Title: Saccharomyces cerevisiae Aspartic proteinase 3 (YPS1) [P32329]

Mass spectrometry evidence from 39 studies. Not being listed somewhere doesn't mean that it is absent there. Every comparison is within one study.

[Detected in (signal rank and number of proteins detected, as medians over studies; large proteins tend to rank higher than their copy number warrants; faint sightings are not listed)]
• cultured cells	no. 1700 of 3500 (29 studies, middle half 1400 to 1900)

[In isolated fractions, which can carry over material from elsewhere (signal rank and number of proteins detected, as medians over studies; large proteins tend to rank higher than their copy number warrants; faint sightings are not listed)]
• cultured cells, mitochondria	no. 710 of 2800 (1 study)
• cultured cells, vacuolar membrane	no. 730 of 2600 (1 study)

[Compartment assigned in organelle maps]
• plasma membrane	yeast cells

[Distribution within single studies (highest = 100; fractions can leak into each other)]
• fractions of cultured cells: 6,000 g pellet 100, 12,000 g pellet 85, 3,000 g pellet 59, 1,000 g pellet 51, down to 24,000 g pellet 36

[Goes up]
• wild-type Saccharomyces cerevisiae cells grown in SCD medium; tunicamycin (4 h) vs untreated: 33x (n=4)
• wild-type Saccharomyces cerevisiae cells grown in SCD medium; tunicamycin (2 h) vs untreated: 8.1x (n=4)
• wild-type Saccharomyces cerevisiae cells grown in SCD medium; rpn4 deletion vs wild type, both untreated: 1.8x (n=4)
• wild-type Saccharomyces cerevisiae cells grown in SCD medium; tunicamycin (4 h) vs untreated, in rpn4 deletion cells: 15x (n=4)
• Saccharomyces cerevisiae cells; 37 °C for 60 min vs 25 °C, Hsf1-depleted Msn2/4-deleted cells: 3x (n=3)
• diploid SK1 budding yeast cells; 10 h vs 0 h in sporulation medium: 1.7x (n=3)
• Saccharomyces cerevisiae BY4741 yeast cells; spe1 deletion vs wild type, both under 6 h nitrogen starvation: 1.8x (n=4)
• Saccharomyces cerevisiae BY4741 rrp6 deletion cells vs Saccharomyces cerevisiae BY4741 wild-type cells; rrp6 deletion vs wild type, both naive: 2.4x (n=4)
• Saccharomyces cerevisiae BY4741 cells; 2 h glycerol at 37°C vs glucose, wild type: 1.8x (n=4)
• whole-cell homogenate of Saccharomyces cerevisiae (strain SSY122) cells grown in SCD medium; 8 mM DTT (2 h) vs untreated: 21x (n=3)
• whole-cell homogenate of Saccharomyces cerevisiae (strain SSY122) cells grown in SCD medium; 2 ug/ml tunicamycin (3 h) vs untreated: 33x (n=3)
• haploid Saccharomyces cerevisiae cells grown in SCD medium; prior heat shock vs no heat shock, 1 h glucose starvation: 2.4x (n=4)
• haploid Saccharomyces cerevisiae cells grown in SCD medium; prior heat shock vs no heat shock, 20 h glucose starvation: 2.3x (n=4)
• vacuoles isolated from Saccharomyces cerevisiae cells; vps1 deletion vs wild type: 2.9x (n=3)

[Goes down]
• chromatin fraction of alpha-factor G1-arrested Saccharomyces cerevisiae cells; Zeocin vs untreated, in wild-type cells: 1.9x (n=3)
• whole-cell extract of alpha-factor G1-arrested Saccharomyces cerevisiae cells; Zeocin vs untreated, in wild-type cells: 1.5x (n=3)
• whole-cell extract of alpha-factor G1-arrested Saccharomyces cerevisiae cells; Zeocin vs untreated, in arp8 deletion cells: 1.8x (n=3)
• clarified lysate of Saccharomyces cerevisiae BY4742 cells from log-phase culture; desiccated and rehydrated soluble fraction vs total lysate: 2x (n=3)